Mechano-ID proximity biotinylation of mouse OT-1 CD8+ T cells on pMHC N4 tension probes: lock-HRP conjugate versus unlinked lock and HRP

Naive CD8+ T cells from OT-1 transgenic mice, whose T cell receptor recognises the ovalbumin peptide SIINFEKL (N4) presented on MHC, were seeded on glass bearing DNA hairpin tension probes that display N4–MHC. When a receptor pulls on a probe hard enough to unfold the hairpin, a hidden site opens, and a complementary lock strand joined to horseradish peroxidase (HRP) can bind there. Adding biotin-phenol and hydrogen peroxide then lets HRP biotinylate cell-surface proteins close to mechanically active receptors, and these were captured on streptavidin beads. The control used lock strand and HRP added as separate molecules, so HRP is not targeted to opened hairpins and reports background labeling.

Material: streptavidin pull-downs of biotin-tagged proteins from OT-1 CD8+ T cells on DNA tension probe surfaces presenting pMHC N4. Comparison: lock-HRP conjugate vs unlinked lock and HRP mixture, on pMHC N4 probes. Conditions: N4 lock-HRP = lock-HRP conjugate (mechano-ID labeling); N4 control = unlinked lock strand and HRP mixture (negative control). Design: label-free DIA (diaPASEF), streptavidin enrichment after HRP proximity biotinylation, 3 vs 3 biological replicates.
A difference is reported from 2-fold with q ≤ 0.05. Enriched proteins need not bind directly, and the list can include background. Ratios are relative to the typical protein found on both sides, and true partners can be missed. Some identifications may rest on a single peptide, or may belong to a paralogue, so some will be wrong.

Of 4791 proteins tested, 61 were enriched.

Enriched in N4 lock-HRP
• Slc44a1, Choline transporter-like protein 1 | 9x, 2/2 agree
• Itgav, Integrin alpha-V | 7.1x, 3/3 agree
• Art2b, T-cell ecto-ADP-ribosyltransferase 2 | 7.1x, 3/3 agree
• Emb, Embigin | 5.8x, 3/3 agree
• Dpp4, Dipeptidyl peptidase 4 | 5.7x, 3/3 agree
• Cd48, CD48 antigen | 5.7x, 3/3 agree
• Itgb3, Integrin beta-3 | 5.5x, 3/3 agree
• Sell, L-selectin | 5.3x, 3/3 agree
• Thy1, Thy-1 membrane glycoprotein | 5.2x, 3/3 agree
• Itga4, Integrin alpha-4 | 5.1x, 3/3 agree
• Il1rap, Interleukin-1 receptor accessory protein | 4.9x, 3/3 agree
• Itgb7, Integrin beta-7 | 4.9x, 3/3 agree
• Cd226, CD226 antigen | 4.9x, 3/3 agree
• Itgb1, Integrin beta-1 | 4.8x, 3/3 agree
• Slc7a5, Large neutral amino acids transporter small subunit 1 | 4.5x, 3/3 agree
• Clec2d, C-type lectin domain family 2 member D | 4.4x, 3/3 agree
• Cr1l, Complement component receptor 1-like protein | 4.3x, 3/3 agree
• Itgb2, Integrin beta-2 | 4.3x, 3/3 agree
• Pecam1, Platelet endothelial cell adhesion molecule | 4.2x, 3/3 agree
• Icam1, Intercellular adhesion molecule 1 | 4.2x, 3/3 agree
• Itgal, Integrin alpha-L | 4.2x, 3/3 agree
• Trac, T-cell receptor alpha chain constant | 4.2x, 3/3 agree
• Itga6, Integrin alpha-6 | 4.2x, 3/3 agree
• Slc3a2, Amino acid transporter heavy chain SLC3A2 | 4.2x, 3/3 agree
• Ifnar2, Interferon alpha/beta receptor 2 | 4.2x, 3/3 agree
• Icam2, Intercellular adhesion molecule 2 | 4x, 3/3 agree
• Adam10, Disintegrin and metalloproteinase domain-containing protein 10 | 4x, 3/3 agree
• Btla, B- and T-lymphocyte attenuator | 3.8x, 3/3 agree
• Lair1, Leukocyte-associated immunoglobulin-like receptor 1 | 3.7x, 3/3 agree
• Ly6c2, Lymphocyte antigen 6C2 | 3.7x, 3/3 agree
• Ptprc, Receptor-type tyrosine-protein phosphatase C | 3.7x, 3/3 agree
• Sema4a, Semaphorin-4A | 3.7x, 3/3 agree
• Slamf6, SLAM family member 6 | 3.6x, 3/3 agree
• H2-Q7, H-2 class I histocompatibility antigen, Q7 alpha chain | 3.6x, 3/3 agree
• Tfrc, Transferrin receptor protein 1 | 3.5x, 3/3 agree
• Ly9, T-lymphocyte surface antigen Ly-9 | 3.4x, 3/3 agree
• Cd28, T-cell-specific surface glycoprotein CD28 | 3.3x, 3/3 agree
• Cd84, SLAM family member 5 | 3.3x, 3/3 agree
• Vsir, V-type immunoglobulin domain-containing suppressor of T-cell activation | 3.3x, 3/3 agree
• Antxr2, Anthrax toxin receptor 2 | 3.3x, 3/3 agree
• Clca3a1, Calcium-activated chloride channel regulator 3A-1 | 3.2x, 3/3 agree
• Atp1a2, Sodium/potassium-transporting ATPase subunit alpha-2 | 3.2x, 3/3 agree
• Atp1a1, Sodium/potassium-transporting ATPase subunit alpha-1 | 3.2x, 3/3 agree
• Atp1b3, Sodium/potassium-transporting ATPase subunit beta-3 | 3.1x, 3/3 agree
• Ggt1, Glutathione hydrolase 1 proenzyme | 3.1x, 3/3 agree
• Cd8a, T-cell surface glycoprotein CD8 alpha chain | 3.1x, 3/3 agree
• Fam234a, Protein FAM234A | 3.1x, 3/3 agree
• Ifngr1, Interferon gamma receptor 1 | 3.1x, 3/3 agree
• Itga5, Integrin alpha-5 | 3.1x, 3/3 agree
• Cd3d, T-cell surface glycoprotein CD3 delta chain | 3x, 3/3 agree
• Cd2, T-cell surface antigen CD2 | 3x, 3/3 agree
• Atp1b1, Sodium/potassium-transporting ATPase subunit beta-1 | 3x, 3/3 agree
• Cd3e, T-cell surface glycoprotein CD3 epsilon chain | 2.9x, 3/3 agree
• Ccr7, C-C chemokine receptor type 7 | 2.9x, 3/3 agree
• P01851, T-cell receptor beta-2 chain C region | 2.9x, 3/3 agree
• Ly6d, Lymphocyte antigen 6D | 2.8x, 3/3 agree
• Igf1r, Insulin-like growth factor 1 receptor | 2.6x, 3/3 agree
• Cd5, T-cell surface glycoprotein CD5 | 2.5x, 3/3 agree
• Evi2b, Protein EVI2B | 2.5x, 3/3 agree
• Cd6, T-cell differentiation antigen CD6 | 2.3x, 3/3 agree
• Ptpra, Receptor-type tyrosine-protein phosphatase alpha | 2.1x, 3/3 agree

The proteins enriched by the targeted enzyme are almost all on the cell surface. They include the T cell receptor alpha constant region and CD3 delta, and several adhesion integrins such as LFA-1 (Itgal with Itgb2) and alpha-4 and beta-1 (Itga4, Itgb1). The labeling radicals cannot cross the membrane, so intracellular signalling partners of the receptor are not expected to appear, and enrichment marks nearness to force-bearing receptors rather than force transmission by each protein itself.